Title: Ribose operon repressor (rbsR) in Escherichia coli [P0ACQ0]

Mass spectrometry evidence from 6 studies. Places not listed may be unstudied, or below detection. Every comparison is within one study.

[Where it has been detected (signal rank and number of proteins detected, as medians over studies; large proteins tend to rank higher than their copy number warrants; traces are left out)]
  cultured cells [#1300 of 2200 (2 studies, 1000 to 1600)]
  biofilm [#1600 of 2500 (1 study)]
  cultured cells (Escherichia coli with Escherichia virus T7) [#1900 of 2700 (1 study)]

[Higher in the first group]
  sdsR deletion vs wild type [Escherichia coli K-12 MG1655 cells grown in Gutnick minimal medium and nitrogen-starved for 24 h]: 1.4× (n=3)

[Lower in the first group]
  hfq deletion vs wild type [Escherichia coli K-12 MG1655 cells grown in Gutnick minimal medium and nitrogen-starved for 24 h]: 1.5× (n=3)
  corramycin (0.125x MIC) vs DMSO [Escherichia coli ATCC 25922 cells grown in LB to early stationary phase]: 1.9× (n=4)